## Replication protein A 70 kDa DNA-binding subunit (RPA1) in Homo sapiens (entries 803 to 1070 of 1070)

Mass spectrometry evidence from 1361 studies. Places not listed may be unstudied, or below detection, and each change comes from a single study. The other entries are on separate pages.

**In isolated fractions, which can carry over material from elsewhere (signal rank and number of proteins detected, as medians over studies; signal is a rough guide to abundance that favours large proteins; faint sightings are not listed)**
PC-3 cells, membranes  rank 510 of 4600 (1 study)
LNCaP cells, extracellular vesicles  rank 460 of 3800 (1 study)
naive pluripotent stem cells, chromatin  rank 560 of 5600 (1 study)
Jurkat cells, extracellular vesicles  rank 430 of 3100 (2 studies, 100 to 750)
fibroblasts, nucleus (Homo sapiens with Murine respirovirus)  rank 660 of 6600 (1 study)
HEK293 cells, Sarkosyl-soluble fraction  rank 470 of 3300 (1 study)
Huh7 cells, culture medium  rank 300 of 1400 (1 study)
HEK293T cells, extracellular vesicles  rank 380 of 2100 (3 studies, 340 to 680)
MDA-MB-231 cells, sheddome supernatant  rank 380 of 2100 (1 study)
HEK293 cells, chromatin  rank 570 of 4500 (1 study)
metastatic melanoma tissue, extracellular vesicles  rank 670 of 6000 (1 study)
LoVo cells, extracellular vesicles  rank 380 of 2000 (1 study)
HAP1 cells, nucleus  rank 430 of 2400 (1 study)
PANC-1 cells, culture medium  rank 470 of 2800 (1 study)
HEK293T cells, FUS droplets  rank 430 of 2400 (1 study)
HCT116 cells, cytoplasm  rank 490 of 3000 (2 studies, 430 to 540)
HCT116 cells, nucleus  rank 490 of 2900 (2 studies, 470 to 500)
A549 cells, culture medium  rank 340 of 1400 (1 study)
BEAS-2B cells, nucleus  rank 540 of 3600 (1 study)
kidney organoids, cellular fraction  rank 580 of 4100 (1 study)
fibroblasts, cytosol (Homo sapiens with Murine respirovirus)  rank 710 of 5900 (1 study)
HEK293F cells, cytoplasm  rank 700 of 5700 (1 study)
1411H cells, culture medium  rank 290 of 990 (1 study)
PC-3 cells, extracellular vesicles  rank 550 of 3600 (1 study)
MDA-MB-231 cells, culture medium  rank 490 of 2800 (2 studies, 450 to 540)
HEK293T cells, microsomes  rank 790 of 6400 (1 study)
U2OS cells, chromatin  rank 590 of 3600 (2 studies, 360 to 830)
fibroblasts, cytosol  rank 780 of 6100 (1 study)
RPE1 cells, chromatin  rank 680 of 4600 (1 study)
DiFi cells, extracellular nanoparticles  rank 370 of 1300 (1 study)
HEK293 cells, culture medium  rank 510 of 2500 (1 study)
MEG-01 cells, secretome  rank 490 of 2300 (1 study)
pancreatic cancer cell lines, culture medium  rank 650 of 4100 (1 study)
HBEC34-KT cells, culture medium  rank 720 of 5000 (1 study)
BEAS-2B cells, cytoplasm  rank 640 of 3800 (1 study)
RL95-2 cells, extracellular vesicles  rank 390 of 1400 (1 study)
AC16 cells, extracellular vesicles  rank 470 of 2000 (1 study)
lung cancer cell lines, culture medium  rank 680 of 4100 (1 study)
NCI-H358 cells in decellularized lung scaffold, extracellular matrix extract (Homo sapiens with Rattus norvegicus)  rank 580 of 3000 (1 study)
frontal cortex, sarkosyl-insoluble fraction  rank 510 of 2100 (1 study)
NCI-H2081 cells, culture medium  rank 420 of 1400 (1 study)
HEK293 cells, nucleoplasm  rank 670 of 3700 (2 studies, 410 to 930)
glioblastoma cells, culture medium  rank 530 of 2300 (1 study)
KM12L4a cells, culture medium  rank 590 of 2700 (1 study)
Huh7 cells, nucleus  rank 740 of 4200 (1 study)
RPE1 cells, DNA-protein cross-links  rank 540 of 2200 (1 study)
JEG-3 cells, extracellular vesicles (Homo sapiens with Zika virus)  rank 470 of 1600 (1 study)
MDA-MB-231 cells, nucleus  rank 800 of 4600 (1 study)
U937 cells, culture medium  rank 550 of 2100 (1 study)
U2OS cells, mitochondria  rank 550 of 2100 (1 study)
HL-60 cells, nucleus  rank 520 of 1900 (1 study)
MCF7 cells, membrane and organelle fraction  rank 520 of 1800 (1 study)
MCF7 cells, extracellular vesicles  rank 640 of 2600 (1 study)
colorectal cancer cell lines, culture medium  rank 790 of 4100 (1 study)
C-33 A cells, cytoplasm  rank 600 of 2300 (1 study)
HEK293 cells, soluble fraction  rank 820 of 4300 (1 study)
LS1034 cells, culture medium  rank 950 of 5700 (1 study)
cerebral cortex, sarkosyl-insoluble fraction  rank 550 of 1800 (1 study)
brain, sarkosyl-insoluble fraction  rank 640 of 2500 (1 study)
BLaER1 cells, chromatin  rank 910 of 4800 (1 study)
kidney organoids, extracellular matrix  rank 790 of 3500 (1 study)
NCCIT cells, membranes  rank 770 of 3400 (1 study)
MDA-MB-468 cells, culture medium  rank 670 of 2400 (1 study)
glioblastoma cells, mitochondria-associated membranes  rank 1200 of 7500 (1 study)
HCT116 cells, culture medium  rank 690 of 2500 (1 study)
HCT116 cells, membranes  rank 780 of 3100 (2 studies, 660 to 900)
HCT116 cells, mitochondria  rank 770 of 2700 (1 study)
16HBE14o- cells, microvesicles  rank 930 of 3800 (1 study)
AMO-1 cells, cell surface  rank 790 of 2700 (2 studies, 660 to 930)
cancer-associated fibroblasts, culture medium  rank 980 of 4100 (1 study)
MDA-MB-231 cells, membranes  rank 1000 of 4300 (1 study)
neuroblastoma xenograft, plasma membrane  rank 1100 of 4400 (1 study)
MDA-MB-231 cells, cytosol  rank 1100 of 4200 (1 study)
LAPC-4 cells, extracellular vesicles  rank 1200 of 5600 (1 study)
NGP cells, plasma membrane  rank 1200 of 5500 (1 study)
IMR-90 cells, insoluble fraction  rank 1500 of 7300 (1 study)
engineered vascular tissue, ECM-enriched extract (guanidine)  rank 1600 of 7800 (1 study)
angular gyrus, sarkosyl-insoluble fraction  rank 1900 of 7500 (1 study)
engineered vascular tissue, soluble extract  rank 2300 of 8100 (1 study)

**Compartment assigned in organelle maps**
nucleus  NCI-H1568 cells, NCI-H1975 cells, NCI-H2009 cells, NCI-H727 cells, HEK293 cells, SGBS preadipocytes, THP-1 cells, HCT116 cells
cytosol (UniProt gives nucleus and pml body)  SGBS adipocytes, HaCaT cells, iPSC-CMs, A549 cells
nucleosol  HCC827 cells, MCF7 cells, NCI-H322 cells

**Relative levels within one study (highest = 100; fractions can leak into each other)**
biliary tract cancer cell lines 100, soft tissue cancer cell lines 82, thyroid cancer cells 73, haematopoietic and lymphoid cancer cell lines 71, down to autonomic ganglia cancer cell lines 33
Kupffer cells 100, liver sinusoidal endothelial cells 47, hepatocytes 23, hepatic stellate cells 8
embryoid bodies 100, induced pluripotent stem cells 75, foreskin fibroblasts 49
embryoid bodies 100, embryonic stem cells 84, foreskin fibroblasts 51
embryoid bodies 100, embryonic stem cells 94, foreskin fibroblasts 53
KOPN-8 cells cell surface 100, SEM cells cell surface 89, BEL-1 cells cell surface 85, BV-173 cells cell surface 73, down to RS4;11 cells cell surface 49
MV4-11 cells 100, PL-21 cells 96, MOLM-13 cells 96, SIG-M5 cells 91, down to PLB-985 cells 43
RPMI-7951 cells 100, A375 cells 97, SH-4 cells 91, SK-MEL-1 cells 91, down to G-361 cells 48
COR-L24 cells 100, KYSE-270 cells 66, SU.86.86 cells 57, TT cells 35
2102Ep cells 100, embryonic stem cells 62, foreskin fibroblasts 6
HFE cells 100, MKN cells 71, NUGC cells 49
Jurkat cells 100, HEK293T cells 83, CAL-33 cells 43, SK-N-AS cells 38
stromal vascular fraction 100, white adipose tissue 38, adipocytes 28
HEK293T cells 100, HCT116 cells 77, RPE1 cells 57, U2OS cells 53
HLF cells 100, HLE cells 83, PH5CH hepatocytes 83, Huh7 cells 75, down to SNU-182 cells 47
Jurkat cells 100, BLM cells 77, NCI-H2030 cells 64, LPS141 cells 58, down to K562 cells 36
PH5CM-LTb1 cells 100, HLF cells 90, PH5CH-LTm cells 77, HLE cells 75, down to SNU-182 cells 43
NCI-H23 cells culture medium 100, NCI-H1975 cells culture medium 54, NCI-H1437 cells culture medium 42
PANC-1 cells 100, PANC-1 and stellate cell co-culture 99, pancreatic stellate cells 8
KURAMOCHI cells 100, A2780 cells 94, IGROV1 cells 62, CaOV3 cells 53, down to SK-OV-3 cells 39
fractions of neural stem cells: nucleus 100, cytosol 40, whole 40
fractions of HEK293T cells: whole 100, microsomes 98, REEP5-positive ER membrane vesicles 56
fractions of HEK293T cells: whole 100, microsomes 82, SEC61b-positive ER membrane vesicles 53
fractions of MDA-MB-231 cells: small extracellular vesicles 100, large extracellular vesicles 32, blebbisomes 22, motile vesicles 17

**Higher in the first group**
concentrated conditioned medium of human bone marrow-derived multipotent stromal cells cultured in serum-free medium | CHIR99021 vs untreated | 2.1-fold (n=4)
concentrated conditioned medium of human bone marrow-derived multipotent stromal cells cultured in serum-free medium | CHIR99021 plus IFN-gamma vs untreated | 1.9-fold (n=4)
human BT-549 breast cancer cells vs human MCF-10A breast epithelial cells | BT-549 triple-negative breast cancer cells vs non-tumorigenic MCF-10A cells | 1.6-fold (n=9)
human C3A hepatocellular carcinoma cells | 3D culture vs 2D culture | 1.5-fold (n=3)
esophageal biopsies from people | active eosinophilic esophagitis vs controls without active disease | 1.5-fold (n=15)
human HEK293 wild-type cells | hypoxia (1% O2, 1 week) vs normoxia (21% O2) | 1.5-fold (n=3)
extracellular vesicles from human HEK-293T cells | TSPAN3 overexpression vs CD63 overexpression | 1.6-fold (n=3)
human HEK293T cells | MG132 vs DMSO in complete medium | 1.6-fold (n=4)
human HEK293T cells | MG132 vs DMSO in cysteine-free medium | 2.3-fold (n=4)
human HEK293T cells | MLN4924 vs DMSO in cysteine-free medium | 1.6-fold (n=4)
hepatic progenitor cells (day 9 of differentiation) derived from human embryonic stem cells | HNF4A DNA-binding domain deletion vs wild type, at day 9 | 1.9-fold (n=4)
immature hepatocytes (day 16 of differentiation) derived from human embryonic stem cells | HNF4A DNA-binding domain deletion vs wild type, at day 16 | 1.7-fold (n=4)
human HFF-1 foreskin fibroblasts | HCMV infection (72 h) vs mock, in wild-type cells | 1.7-fold (n=4)
human HFF-1 foreskin fibroblasts | HCMV infection (72 h) vs mock, in ZAP knockout cells | 1.7-fold (n=4)
H9 human embryonic stem cells differentiating into induced neurons by NGN2 induction | day 4 vs day 0 of neuronal differentiation | 1.3-fold (n=2)
H9 human embryonic stem cells differentiating into induced neurons by NGN2 induction | day 6 vs day 0 of neuronal differentiation | 1.4-fold (n=2)
H9 human embryonic stem cells differentiating into induced neurons by NGN2 induction | day 10 vs day 0 of neuronal differentiation | 1.3-fold (n=2)
H9 human embryonic stem cells differentiating into induced neurons by NGN2 induction | day 12 vs day 0 of neuronal differentiation | 1.3-fold (n=2)
human induced pluripotent stem cells 201B7 vs human dermal fibroblasts HDF1388 in culture | iPSC 201B7 vs parental dermal fibroblasts | 3.1-fold (n=3)
infrarenal abdominal aorta tissue from human adults | aneurysm tissue without thrombus vs control aorta | 2.5-fold (n=5)
small extracellular vesicles from the supernatant of human iPSC-derived astrocytes | JC polyomavirus infection (day 21) vs mock infection | 16-fold (n=4)
formalin-fixed paraffin-embedded liver tissue from patients with hepatocellular carcinoma | lymphocyte-rich hepatocellular carcinoma vs adjacent normal tissue | 1.8-fold (n=13)
early-stage non-small cell lung cancer tumours | large cell neuroendocrine carcinoma vs adenocarcinoma | 1.4-fold (n=10)
human MDA-MB-231 breast cancer cells | Melbourne Medium vs conventional DMEM, both in 2D culture | 1.6-fold (n=4)
3D neural stem cell spheroids derived from human SBAD2 iPSCs by neural induction vs human SBAD2 induced pluripotent stem cells | day 21 neural stem cells vs day 0 iPSCs | 1.5-fold (n=5)
formalin-fixed paraffin-embedded pancreas tissue from people | acinar cell carcinoma vs normal | 2.6-fold (n=9)
formalin-fixed paraffin-embedded pancreas tissue from people | pancreatoblastoma vs normal | 4.6-fold (n=9)
human PaTu-8902 pancreatic cancer cells | 5 uM brequinar (7 days) vs DMSO | 1.6-fold (n=3)
laser-microdissected grey matter of temporal cortex from human post-mortem brain | semantic dementia vs non-demented controls | 1.7-fold (n=22)
culture supernatant of human THP-1 cells | TNF plus cycloheximide (24 h) vs before treatment | 2.5-fold (n=4)

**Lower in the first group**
human 1BR3-hTERT immortalized fibroblasts | 6 Gy irradiation (48 h) vs untreated, in PBRM1 knockout cells | 1.8-fold (n=2)
primary B cells isolated from human peripheral blood and cultured | EBV infection (2 days) vs uninfected | 1.4-fold (n=3)
primary B cells isolated from human peripheral blood and cultured | EBV infection (28 days) vs uninfected | 1.4-fold (n=3)
primary chronic lymphocytic leukemia B cells from peripheral blood of patients, cultured ex vivo | 96 h after BCR stimulation vs before stimulation | 1.6-fold (n=6)
human colorectal cancer patient-derived organoid cells | IKKα knockout vs wild type | 1.6-fold (n=3)
10-week cortical organoids differentiated from human induced pluripotent stem cells vs human induced pluripotent stem cells (UCLiOO017-A-1 line) | cortical organoids (IDMA medium) vs undifferentiated iPSCs | 2.1-fold (n=3)
10-week cortical organoids differentiated from human induced pluripotent stem cells vs human induced pluripotent stem cells (UCLiOO017-A-1 line) | cortical organoids (BrainPhys medium) vs undifferentiated iPSCs | 3.6-fold (n=3)
cultured human cells | STM METTL3 inhibitor vs DMSO | 1.3-fold (n=4)
human neocortex-derived neuroepithelial stem cell cultures | 90 days of differentiation vs undifferentiated stem cells | 1.6-fold (n=3)
conditioned medium of human DiFi colorectal cancer cells | 3D bioreactor vs 2D plate culture, exomeres | 4.9-fold (n=3)
conditioned medium of human DiFi colorectal cancer cells | 3D bioreactor vs 2D plate culture, supermeres | quantified only in Supermere 2D (n=3)
pan-cytokeratin-positive keratinocytes laser-microdissected from FFPE skin biopsies of people | toxic epidermal necrolysis vs healthy skin | 1.5-fold (n=5)
human HEK293T cells | NDUFB10 knockout vs wild type | 1.6-fold (n=3)
lysosomes purified from human HEK293T cells | LYSET knockout vs wild type | 2.3-fold (n=3)
human induced pluripotent stem cells undergoing hepatogenic differentiation | day 12 of hepatogenic differentiation vs day 0 undifferentiated | 3.7-fold (n=4)
human induced pluripotent stem cells undergoing hepatogenic differentiation | day 12 of HC3X differentiation vs day 0 undifferentiated | 4.4-fold (n=4)
human induced pluripotent stem cells undergoing hepatogenic differentiation | day 20 of HC3X differentiation vs day 0 undifferentiated | 3.8-fold (n=4)
human HMC3 microglial cells | narciclasine (24 h) vs DMSO | 1.5-fold (n=3)
human HT-29 colorectal adenocarcinoma cells | 25 µM mitragynine (24 h) vs DMSO vehicle | 1.6-fold (n=5)
human HT-29 colorectal adenocarcinoma cells | 50 µM mitragynine (24 h) vs DMSO vehicle | 1.7-fold (n=5)
human hTERT RPE-1 retinal pigment epithelial cells | ionizing radiation-induced senescence vs proliferating cells | 3.4-fold (n=4)
NP-40-insoluble fraction of human IMR90 lung fibroblasts | replicative senescent vs proliferative | 1.6-fold (n=4)
NP-40-insoluble fraction of human IMR90 lung fibroblasts | replicative senescent vs proliferative, both ATP-supplemented | 1.6-fold (n=4)
NP-40-soluble fraction of human IMR90 lung fibroblasts | replicative senescent vs proliferative, both ATP-supplemented | 1.5-fold (n=4)
proliferative early-passage human IMR90 lung fibroblasts | Inflachromene (5 days) vs untreated | 2.2-fold (n=3)
proliferative early-passage human IMR90 lung fibroblasts | serum starvation (0.01% FBS, 1 day) vs complete medium | 2.2-fold (n=3)
human hiPSC-derived Ngn2-induced neurons vs human hiPSCs | Ngn2-induced neurons (18 days) vs hiPSCs | 2.5-fold (n=2)
human iPSC-derived NGN2-induced glial-free excitatory neurons (igNeurons) differentiated from iPSCs | 9 days of differentiation vs undifferentiated iPSCs | 3.2-fold (n=3)
human iPSC-derived NGN2-induced glial-free excitatory neurons (igNeurons) differentiated from iPSCs | day 40 neurons vs undifferentiated iPSCs | 9.6-fold (n=3)
human iPSC-derived cells carrying doxycycline-inducible NGN2, cultured feeder-free | day 7 of neuronal induction vs undifferentiated iPSCs | 2.2-fold (n=3)
human iPSC-derived cells carrying doxycycline-inducible NGN2, cultured feeder-free | day 14 of neuronal induction vs undifferentiated iPSCs | 2-fold (n=3)
human iPSC-derived cardiomyocytes | day 60 vs day 5 of maturation, wild type | 2.2-fold (n=3)
human iPSC-derived cardiomyocytes | day 60 vs day 5 of maturation, cTnC D65A mutant | 2.9-fold (n=3)
human iPSC-derived endothelial cells vs human induced pluripotent stem cells | iPSC-derived endothelial cells (day 21) vs undifferentiated iPSCs | 1.9-fold (n=3)
macrophages differentiated from human induced pluripotent stem cells | IFNγ plus LPS (48 h) vs untreated | 1.5-fold (n=3)
human KOLF2.1J iPSCs differentiated into neurons in culture | day 7 of neuronal differentiation vs undifferentiated iPSCs | 2.2-fold (n=5)
human KOLF2.1J iPSCs differentiated into neurons in culture | day 10 of neuronal differentiation vs undifferentiated iPSCs | 3.4-fold (n=5)
human KOLF2.1J iPSCs differentiated into neurons in culture | day 14 of neuronal differentiation vs undifferentiated iPSCs | 3.9-fold (n=5)
human KOLF2.1J iPSCs differentiated into neurons in culture | day 21 of neuronal differentiation vs undifferentiated iPSCs | 4.6-fold (n=5)
human KOLF2.1J iPSCs differentiated into neurons in culture | day 28 of neuronal differentiation vs undifferentiated iPSCs | 5.1-fold (n=5)
human NGN3-inducible iPSC-derived neurons (NGN3m line) differentiated in culture | day 5 vs day 0 of doxycycline-induced NGN3 differentiation | 1.8-fold (n=3)
human NGN3-inducible iPSC-derived neurons (NGN3m line) differentiated in culture | day 5 vs day 3 of doxycycline-induced NGN3 differentiation | 1.7-fold (n=3)
human Ff-I01 iPSCs differentiated into hepatocyte-like cells in 2D culture | day 4 of differentiation vs day 0 iPSCs | 1.6-fold (n=2)
human Ff-I01 iPSCs differentiated into hepatocyte-like cells in 2D culture | day 7 of differentiation vs day 0 iPSCs | 1.8-fold (n=3)
human Ff-I01 iPSCs differentiated into hepatocyte-like cells in 2D culture | day 9 of differentiation vs day 0 iPSCs | 1.6-fold (n=3)
human Ff-I01 iPSCs differentiated into hepatocyte-like cells in 2D culture | day 11 of differentiation vs day 0 iPSCs | 2.1-fold (n=3); this study has 3 more such comparisons
human jejunal enteroids derived from adult stem cells | apical-out suspension culture vs Matrigel culture, both in differentiation medium for 6 days | 1.5-fold (n=4)
lysosomes isolated by Lyso-IP from human K562 CRISPRi cells (total lysosomal extract) | MYLIP knockdown vs non-targeting control | 1.5-fold (n=3)
immortalized human KM155C25 skeletal muscle satellite cells | differentiation day 4 (96 h) vs proliferating myoblasts (day -1) | 1.3-fold (n=3)
human LNCaP cells grown in charcoal-stripped serum medium | 10 nM R1881 vs ethanol vehicle | 1.9-fold (n=3)
human LUHMES cells differentiated towards neurons in culture | day 15 of differentiation vs day 0, wild type | 1.9-fold (n=3)
monocyte-derived myeloid cells from healthy human blood donors vs monocytes from healthy human blood donors | M1 macrophages vs monocytes | 1.9-fold (n=3)
monocyte-derived myeloid cells from healthy human blood donors vs monocytes from healthy human blood donors | M2 macrophages vs monocytes | 1.8-fold (n=3)
human MCF-7 breast cancer cells | FGF2 (24 h) vs control | 1.6-fold (n=3)
human MDA-MB-231 breast cancer cells | palbociclib (7 days) vs DMSO, in serum-containing medium | 2.3-fold (n=2)
human MDA-MB-231 breast cancer cells | palbociclib (7 days) vs DMSO, serum-free medium for the last 24 h | 2.1-fold (n=3)
serum-free culture medium of human MDA-MB-231 breast cancer cells | palbociclib (7 days) vs DMSO | 1.4-fold (n=3)
WHO grade I meningioma tumour tissue from patients | formalin-fixed paraffin-embedded vs fresh frozen preservation | 1.8-fold (n=8)
primary human myotubes differentiated in culture from skeletal muscle myoblasts in serum-free medium | day 10 vs day 1 of differentiation, with IGF1 | 2-fold (n=4)
pancreatic cells differentiated in vitro from human embryonic stem cell line HUES8 | day 59 duct-like organoids vs day 13 pancreatic progenitors | 1.5-fold (n=3)
laser-microdissected cells from formalin-fixed prostate tissue of a patient with signet ring cell carcinoma | signet ring carcinoma cells vs non-cancerous epithelial cells | 1.6-fold (n=3)
human ReNcell neural stem cells differentiated into neurons | day 8 vs day 0 of neuronal induction, 2D culture | 1.5-fold (n=2)
human ReNcell neural stem cells differentiated into neurons | day 18 vs day 0 of neuronal induction, 2D culture | 1.3-fold (n=2)
DNA-cross-linked proteins purified (PxP) from human RPE1 cells | 6 h recovery vs no recovery after 1.75 mM formaldehyde, wild type | 2.4-fold (n=3)
human SH-SY5Y neuroblastoma cells | retinoic acid then retinoic acid plus TPA in 10% FBS for 6 days vs undifferentiated | 1.6-fold (n=3)
human SH-SY5Y neuroblastoma cells | differentiation for 10 days vs undifferentiated, wild type | 1.9-fold (n=3)
full-thickness skin biopsies from leg wounds of healthy older adults | 2 days after wounding vs 1 day after wounding | 1.3-fold (n=14)
in vitro stimulated primary human T cells | chronic vs acute stimulation at day 8 | 2.1-fold (n=3)
formalin-fixed paraffin-embedded testis biopsies from men with azoospermia | Sertoli cell only syndrome vs obstructive azoospermia with normal spermatogenesis | 1.6-fold (n=9)
culture supernatant of human THP-1 cells | TNF plus cycloheximide (4 h) vs before treatment | 2-fold (n=4)
chromatin fraction of human U2OS cells | H2O2 (5 min) vs untreated | 1.6-fold (n=4)
human WI-38 fibroblast cells | aging vs control | 2.6-fold

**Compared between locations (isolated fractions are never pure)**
Homo sapiens | embryonal carcinoma cells vs foreskin fibroblasts | 18-fold higher (n=3)
Homo sapiens | primary adipocytes vs stromal vascular fraction | 3.4-fold lower (n=7)
Homo sapiens | blood outgrowth endothelial cells vs umbilical vein endothelial cells, both untreated | 1.7-fold lower (n=3)
Homo sapiens CD4+ T cells | nucleus vs cytosol, resting cells | 2-fold lower (n=3)
Homo sapiens CD4+ T cells | membrane/organelle fraction vs cytosol, resting cells | 1.7-fold lower (n=3)
FACS-sorted cells from human cerebral organoids carrying a DCX-YFP reporter | DCX-YFP high vs DCX-YFP negative cells, time point 1 | 2.1-fold lower (n=3)
microdissected layers of human developing neocortex | cortical plate vs ventricular zone | 2.8-fold lower (n=4, technical repeats)
conditioned medium of human DiFi colorectal cancer cells | supermeres vs extracellular vesicle pellet, 3D culture | quantified only in EV pellet 3D (n=3)
Homo sapiens | embryonic stem cells vs foreskin fibroblasts | 10-fold higher (n=3)
laser-capture microdissected formalin-fixed lung tissue from humans | fibroblastic foci vs IPF alveoli | 120-fold higher (n=12)
Homo sapiens | fibroblasts vs iPSCs | 1.5-fold lower (n=3)
Homo sapiens | foreskin fibroblasts vs H9 embryonic stem cells | 1.6-fold lower (n=3)
Homo sapiens | foreskin fibroblasts vs HS980 embryonic stem cells | 1.8-fold lower (n=3)
Homo sapiens | immortalized HCMEC/D3 cells vs primary HBMVEC | 1.6-fold higher (n=3)
Homo sapiens | HCT116 vs HCT15 cells, both with BSA vehicle | 1.7-fold higher (n=6)
Homo sapiens HEK293F cells | nuclear fraction vs cytoplasmic fraction | 1.8-fold higher (n=4)
Homo sapiens | HepG2 cells vs PH5CH hepatocytes | 1.7-fold lower (n=3)
Homo sapiens iPSC-derived cortical neurons | neurites vs somata, wild-type ZNF804A | 2.1-fold lower (n=5)
Homo sapiens | KURAMOCHI vs OVSAHO cells | 2-fold higher (n=6)
Homo sapiens | KURAMOCHI vs NIHOVCAR3 cells | 2.5-fold higher (n=6)
Homo sapiens | KURAMOCHI vs CAOV3 cells | 1.8-fold higher (n=6)
sorted cells of the IDH1-mutant astrocytoma-derived line LGG275 after growth factor withdrawal | CD44-negative GLAST-negative oligodendrocyte-like cells vs CD44-positive GLAST-positive astrocyte-like cells | 1.8-fold higher (n=3)
Homo sapiens | liver sinusoidal endothelial cells vs hepatocytes | 2.1-fold higher (n=3)
Homo sapiens | low-density vs normal-density neutrophils, both from G-CSF-treated donors | 3-fold higher (n=6)
Homo sapiens | low-density vs normal-density neutrophils, both after surgery | 3.3-fold higher (n=4)
Homo sapiens | MCF-7 vs HEK293 cells | 2.3-fold lower (n=3)
extracellular vesicles from human MDA-MB-231 breast cancer cells | MoVes vs small EVs | 5.8-fold lower (n=3)
Homo sapiens | monocytes vs CD8+ T cells | 2.1-fold lower (n=4)
human neural stem cells | nucleus vs whole cell input | 2.5-fold higher (n=4)
human neural stem cells | nucleus vs cytosol | 2.4-fold higher (n=4)
Homo sapiens | hSYN1::dTomato+ neurons vs SOX2::EGFP+ progenitors at day 40 | 1.7-fold lower (n=3)
Homo sapiens | hSYN1::dTomato+ neurons vs SOX2::EGFP+ progenitors at day 60 | 1.9-fold lower (n=3)
Homo sapiens | hSYN1::dTomato+ neurons vs SOX2::EGFP+ progenitors at day 90 | 1.8-fold lower (n=3)
Homo sapiens | hSYN1::dTomato+ neurons vs SOX2::EGFP+ progenitors at day 120 | 1.6-fold lower (n=3)
Homo sapiens | stroma vs tumor epithelium | 1.7-fold lower (n=15)
Homo sapiens | PC3 vs 22RV1 cells, both vehicle controls in full medium | 2.1-fold higher (n=2)
human SW480 colorectal cancer cells | small extracellular vesicles vs cell lysate | quantified only in SW480 lysate (n=3)
human SW480 colorectal cancer cells | small membrane-bound remnants vs cell lysate | 2.1-fold lower (n=3)
human SW620 colorectal cancer cells | small membrane-bound remnants vs cell lysate | quantified only in SW620 lysate (n=3)
Homo sapiens | whole adipose tissue vs stromal vascular fraction | 2.5-fold lower (n=7)

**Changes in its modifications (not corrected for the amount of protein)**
K206 acetylation (P27694): human HAP1 cells | HDAC3 knockout with catalytically inactive HDAC3 vs wild type | 1.6-fold lower (n=3)
K511 acetylation (P27694): human HAP1 cells | HDAC3 knockout with catalytically inactive HDAC3 vs wild type | 1.3-fold lower (n=3)
S135 phosphorylation (P27694): human RPE1 epithelial cells | DYRK1B-SFB overexpression (doxycycline, 36 h) vs DYRK1B control line | 1.5-fold lower (n=2)
S140 phosphorylation (P27694): human RPE1 epithelial cells | DYRK1B-SFB overexpression (doxycycline, 36 h) vs DYRK1B control line | 1.5-fold lower (n=2)
S38 phosphorylation (P27694): human MIA PaCa-2 pancreatic cancer cells | MRTX1257 (24 h) vs DMSO | 1.3-fold higher (n=4)
S38 phosphorylation (P27694): human OVCAR5 ovarian cancer cells | cisplatin for 24 h vs untreated, V5-CT45 cells | 2.4-fold lower (n=4)
S384 phosphorylation (P27694): human BL-2 Burkitt lymphoma cells | 30 min anti-IgM stimulation vs unstimulated, both with DMSO solvent | 1.5-fold lower (n=2)
S384 phosphorylation (P27694): human HCT116 cells | Salmonella infection (2 h) vs uninfected | 2.6-fold lower (n=3)
S384 phosphorylation (P27694): human HCT116 cells | Salmonella infection for 2 h vs 30 min | 2.4-fold lower (n=3)
S384 phosphorylation (P27694): human Jurkat T cells | activation for 18 h vs unstimulated | 1.6-fold lower (n=3)
S384 phosphorylation (P27694): human retinal pigment epithelial cells | USP7 inhibitor (2 h) vs untreated | 1.4-fold lower (n=3)
S384 phosphorylation (P27694): human retinal pigment epithelial cells | USP7 inhibitor (4 h) vs untreated | 1.9-fold lower (n=2)
S384 phosphorylation (P27694): human retinal pigment epithelial cells | okadaic acid vs untreated | 3.1-fold higher (n=3)
S384 phosphorylation (P27694): human RMS559 rhabdomyosarcoma cells (FGFR4 V550L) | LY2874455 (100 nM) vs FGF1 (100 ng/ml) | 3.8-fold lower (n=3)
S384 phosphorylation (P27694): human RPE1 epithelial cells | DYRK1B-SFB overexpression (doxycycline, 36 h) vs DYRK1B control line | 1.5-fold higher (n=2)
S384 phosphorylation (P27694): human RPE-1 retinal pigment epithelial cells | DYRK1A(WT)-SFB overexpression vs parental | 4.6-fold lower (n=4)
S384 phosphorylation (P27694): human RPE-1 retinal pigment epithelial cells | kinase-dead DYRK1A(K188R)-SFB vs wild-type DYRK1A-SFB overexpression | 4.9-fold higher (n=4)
S384 phosphorylation (P27694): human SW-480 colorectal adenocarcinoma cells | LB-100 (4 µM, 12 h) vs untreated | 3.2-fold higher (n=4)
T204 phosphorylation (P27694): human coronary artery endothelial cells in culture | VEGFA (5 min) vs untreated | 4.2-fold higher (n=4)
T204 phosphorylation (P27694): human coronary artery endothelial cells in culture | VEGFA (15 min) vs untreated | 6.6-fold higher (n=4)